Creatine kinase U-type, mitochondrial (CKMT1B), Felis catus [A0ABI8ACP1]

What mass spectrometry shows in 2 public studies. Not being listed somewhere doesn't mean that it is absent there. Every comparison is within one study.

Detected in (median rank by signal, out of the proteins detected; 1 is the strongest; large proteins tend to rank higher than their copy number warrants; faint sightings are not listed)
- brain — #100 of 1300 (1 study)
- renal medulla — #430 of 2400 (1 study)
- renal cortex — #640 of 2600 (1 study)